# Homo sapiens CASC3 Protein CASC3 (entries 1 to 170 of 340)

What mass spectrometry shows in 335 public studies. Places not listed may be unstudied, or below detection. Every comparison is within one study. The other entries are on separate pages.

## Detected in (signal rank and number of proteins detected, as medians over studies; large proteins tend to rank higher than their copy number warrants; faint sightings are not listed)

• 2-cell embryo | #1000 of 6100 (1 study)
• chorionic villus | #360 of 680 (1 study)
• germinal vesicle oocytes | #1400 of 6000 (1 study)
• skeletal muscle fibers | #1100 of 3200 (1 study)
• Mast97 cells | #2400 of 8700 (1 study)
• heart left ventricle | #1900 of 5500 (1 study)
• KCNR cells | #2400 of 8700 (1 study)
• D283 Med cells | #2600 of 9600 (1 study)
• T-ALL cells | #2300 of 7500 (1 study)
• PEO1 cells | #2100 of 6300 (1 study)
• OV81.2 cells | #2300 of 7200 (1 study)
• MAST109 cells | #2600 of 8700 (1 study)
• LM2 cells | #2400 of 7400 (1 study)
• HEL cells | #2100 of 5500 (1 study)
• iPSC-derived retinal pigment epithelium | #2500 of 7600 (1 study)
• cancer cell lines | #2500 of 6900 (2 studies, 1800 to 3100)
• embryonic stem cells | #2800 of 9300 (2 studies, 2500 to 3200)
• MEL202 R625G-DEG cells | #2600 of 7900 (1 study)
• KBM-7 cells | #2700 of 7500 (1 study)
• TEX cells | #2500 of 6800 (1 study)
• MCF7 and T47D cells | #2700 of 7400 (1 study)
• pheochromocytoma cells | #1900 of 3600 (1 study)
• pluripotent stem cells | #2400 of 5600 (1 study)
• renal proximal tubular epithelial cells (Homo sapiens with BK polyomavirus) | #2800 of 7500 (1 study)
• Calu-3 cells (Homo sapiens with Severe acute respiratory syndrome coronavirus 2) | #2800 of 7400 (3 studies, 2700 to 4000)
• OV231 cells | #2700 of 7200 (1 study)
• urothelial cells | #2800 of 7500 (1 study)
• HFFF-TERT fibroblasts (Homo sapiens with human cytomegalovirus) | #2800 of 7300 (1 study)
• renal proximal tubular epithelial cells | #2800 of 7500 (1 study)
• Huh7 xenograft tumor (Homo sapiens with Mus musculus) | #2200 of 4400 (1 study)
• THP-1 macrophages | #2000 of 3700 (2 studies, 1300 to 2700)
• urothelial cells (Homo sapiens with BK polyomavirus) | #2900 of 7500 (1 study)
• mammary epithelial and breast cancer cell lines | #2200 of 4300 (1 study)
• SUM159PT cells | #2900 of 7200 (1 study)
• LNCaP AI cells | #2800 of 6700 (1 study)
• hESC-derived organoids | #2900 of 7200 (1 study)
• TIG-3 cells | #2800 of 6700 (1 study)
• MelJuSo cells | #2800 of 6700 (1 study)
• A375 cells | #3100 of 8100 (3 studies, 2600 to 5000)
• SEM cells | #3100 of 8100 (1 study)
• KM12L4a cells | #2600 of 5600 (1 study)
• AML cells | #2800 of 6600 (1 study)
• A-498 cells | #3100 of 7400 (1 study)
• prostate tumor orthograft (Homo sapiens with Mus musculus) | #1900 of 2700 (1 study)
• BE(2)-C cells | #3200 of 7400 (1 study)
• K029A cells | #3100 of 6600 (1 study)
• lymphoma cell lines | #3600 of 9100 (1 study)
• keratinocytes | #2300 of 3800 (1 study)
• glioma stem cells | #3500 of 8500 (2 studies, 2800 to 4300)
• A549 cells (Homo sapiens with Simian adenovirus Y25 with Severe acute respiratory syndrome coronavirus 2) | #3100 of 6400 (1 study)
• Expi293F cells | #2200 of 3400 (1 study)
• SK-OV-3 cells | #2400 of 3900 (1 study)
• tumor | #3100 of 6200 (1 study)
• HEK293T cells | #3200 of 6700 (24 studies, middle half 2400 to 4600)
• neurons | #3000 of 5800 (1 study)
• NCI-H929 cells | #3600 of 8500 (1 study)
• double-positive cells | #3000 of 5800 (1 study)
• K562 cells | #3300 of 7300 (13 studies, middle half 2900 to 4600)
• Hs 578T cells | #2900 of 5500 (1 study)
• HFFF-TERT fibroblasts (Homo sapiens with Human betaherpesvirus 5) | #3500 of 7800 (1 study)
• THP-1 cells | #3000 of 5700 (2 studies, 2100 to 3900)
• SK-BR-3 cells | #3000 of 5700 (2 studies, 2300 to 3700)
• testis | #3000 of 5700 (1 study)
• RC-K8 cells | #3600 of 7800 (1 study)
• JJN-3 cells | #3700 of 8400 (1 study)
• iPSC-derived astrocytes (Homo sapiens with JC polyomavirus) | #3500 of 7600 (1 study)
• 22Rv1 cells | #3200 of 6200 (2 studies, 3000 to 3300)
• Calu-3 cells | #3500 of 7400 (2 studies, 2800 to 4200)
• 1BR3-hTERT cells | #3500 of 7400 (1 study)
• Huh7 cells (Homo sapiens with Severe acute respiratory syndrome coronavirus 2) | #2600 of 4200 (1 study)
• Ramos cells | #3400 of 6700 (2 studies, 2800 to 4000)
• MDA-MB-231 cells | #3400 of 6700 (10 studies, middle half 2900 to 4600)
• NALM-6 cells | #3700 of 8100 (1 study)
• kidney tubular epithelial cells | #4000 of 9200 (1 study)
• fibroblasts (Homo sapiens with Murine respirovirus) | #3600 of 7300 (1 study)
• MIA PaCa-2 cells | #3300 of 6100 (2 studies, 3000 to 3500)
• RKO cells | #3500 of 7200 (2 studies, 2900 to 4200)
• fibroblasts | #3600 of 7300 (1 study)
• neuroblastoma cells | #2600 of 3800 (1 study)
• HT-1080 cells | #4000 of 8900 (1 study)
• HAP1 cells | #3600 of 7200 (7 studies, 2700 to 5700)
• HMC3 cells | #3800 of 8100 (2 studies, 3700 to 3900)
• GSC456 glioblastoma stem cells | #3600 of 7000 (1 study)
• SW1990 cells | #3600 of 7000 (1 study)
• Ishikawa cells | #3500 of 6800 (1 study)
• OVCAR-8 cells | #3500 of 6600 (1 study)
• naive pluripotent stem cells | #2800 of 4300 (1 study)
• HEK293 cells | #3700 of 7200 (17 studies, middle half 3200 to 4300)
• HCT116 cells | #3800 of 7400 (11 studies, middle half 3500 to 3900)
• telencephalic organoids | #3400 of 5900 (1 study)
• 1321N1 cells | #4600 of 11000 (1 study)
• glioblastoma cells | #4100 of 8700 (2 studies, 3700 to 4500)
• PANC-1 cells | #3900 of 7800 (3 studies, 3600 to 4500)
• ARPE-19 cells | #4000 of 8300 (1 study)
• neural progenitor cells | #3600 of 6700 (2 studies, 2600 to 4700)
• VCaP cells | #3700 of 7100 (1 study)
• BLM cells | #3900 of 7700 (1 study)
• induced pluripotent stem cells | #4000 of 7900 (8 studies, middle half 3500 to 4500)
• stem cell-derived islets | #3100 of 4700 (1 study)
• mesenchymal stem cells | #3700 of 6900 (2 studies, 3300 to 4100)
• AC16 cells (Homo sapiens with Severe acute respiratory syndrome coronavirus 2) | #3000 of 4400 (1 study)
• PC-3 cells | #3900 of 7500 (2 studies, 2900 to 4900)
• colon organoids | #3700 of 6800 (1 study)
• N/TERT-1 keratinocytes | #3700 of 6900 (1 study)
• blastocyst | #3400 of 5800 (1 study)
• SK-MEL-147 cells | #4000 of 8000 (1 study)
• Huh7 cells (Homo sapiens with MERS coronavirus) | #3800 of 6900 (1 study)
• PSN1 cells | #4300 of 8900 (1 study)
• NCI-H2030 cells | #4100 of 7900 (1 study)
• SK-MEL-28 cells | #4800 of 11000 (1 study)
• MD55A3 cells | #4000 of 7700 (1 study)
• HaCaT cells (Homo sapiens with Human alphaherpesvirus 1) | #3800 of 6600 (1 study)
• cancer-associated fibroblasts | #3700 of 6400 (1 study)
• HFFF2 cells (Homo sapiens with Human betaherpesvirus 5) | #3800 of 6800 (1 study)
• Jurkat cells | #4000 of 7500 (8 studies, middle half 3300 to 4600)
• BT-20 cells | #4200 of 8100 (1 study)
• iPSC-derived neuronal cells | #4100 of 7600 (1 study)
• OCI-Ly1 cells | #4200 of 7900 (1 study)
• A549 cells (Homo sapiens with Influenza A virus) | #4400 of 8800 (2 studies, 4100 to 4800)
• HT-29 cells | #4100 of 7500 (3 studies, 2700 to 5800)
• lung | #4700 of 9800 (2 studies, 4200 to 5200)
• A549-ACE2 cells (Homo sapiens with Severe acute respiratory syndrome coronavirus 2) | #3600 of 5700 (2 studies, 3500 to 3800)
• SW480 cells | #4300 of 7900 (3 studies, 4200 to 5600)
• NCI-H1568 cells | #4100 of 7200 (1 study)
• MOLT-4 cells | #3600 of 5600 (2 studies, 3400 to 3800)
• LPS141 cells | #4400 of 8200 (1 study)
• SNU-C5 cells | #4300 of 8000 (1 study)
• peripheral blood mononuclear cells | #3800 of 6100 (2 studies, 3600 to 4000)
• WM239A cells | #4100 of 7200 (1 study)
• LS180 cells | #5000 of 11000 (1 study)
• A431 cells | #4400 of 8000 (2 studies, 4300 to 4400)
• SW620 cells | #4300 of 7900 (1 study)
• SNU-C5 cells (Homo sapiens with Escherichia coli) | #4700 of 9100 (1 study)
• A549-ACE2 cells | #3700 of 5700 (2 studies, 3600 to 3800)
• GP2d cells | #3900 of 6200 (1 study)
• OVCAR-3 cells | #4600 of 8700 (2 studies, 2700 to 6400)
• MM.1S cells | #4100 of 7000 (3 studies, 4000 to 4400)
• A549 cells | #4200 of 7300 (11 studies, middle half 3100 to 4800)
• U2OS cells | #4400 of 7800 (6 studies, 3500 to 5900)
• T-REx-293 cells | #4700 of 8900 (1 study)
• breast tumor | #4100 of 6700 (1 study)
• Caco-2 cells (Homo sapiens with Severe acute respiratory syndrome coronavirus 2) | #4300 of 7400 (1 study)
• Caco-2 cells | #4300 of 7400 (1 study)
• T47D cells | #4000 of 6200 (2 studies, 3800 to 4100)
• cultured breast cell line | #4200 of 6900 (1 study)
• HaCaT cells | #4600 of 8400 (3 studies, 4500 to 5900)
• Huh7 cells | #4800 of 9000 (4 studies, 4600 to 6100)
• U937 cells | #4200 of 6800 (2 studies, 4100 to 4200)
• T24 cells | #3800 of 5700 (1 study)
• Flp-In 293 cells | #4400 of 7700 (1 study)
• SH-SY5Y cells | #4700 of 8600 (8 studies, middle half 3400 to 5300)
• NCI-H1975 cells | #4500 of 7900 (1 study)
• NCI-H292 cells | #3900 of 6000 (1 study)
• stem cell-derived cerebral organoids | #3800 of 5600 (1 study)
• HUVEC | #4600 of 7900 (2 studies, 3300 to 5800)
• MDA-MB-468 cells | #5300 of 11000 (1 study)
• pancreatic neuroendocrine neoplasm | #4300 of 7000 (1 study)
• U1 cells (Homo sapiens with Human immunodeficiency virus 1) | #4100 of 6400 (1 study)
• HFFF2 cells | #4200 of 6700 (1 study)
• pancreatic cancer cells | #4100 of 6300 (1 study)
• iPSC-derived cardiomyocytes | #4900 of 8800 (2 studies, 4100 to 5700)
• MRC-5 cells (Homo sapiens with Simian adenovirus Y25 with Severe acute respiratory syndrome coronavirus 2) | #4100 of 5900 (1 study)
• SK-MEL-2 cells | #4700 of 8000 (1 study)
• colorectal cancer organoids | #4200 of 6200 (1 study)
• EBC-1 cells | #4500 of 7100 (1 study)
• CD34+ hematopoietic stem/progenitor cells | #4400 of 7000 (1 study)
• HEK293 Flp-In cells | #4900 of 8400 (1 study)
• MRC-5 cells | #4100 of 5900 (1 study)
• osteosarcoma cells | #4500 of 7100 (1 study)
• PLB-985 cells | #4100 of 5900 (1 study)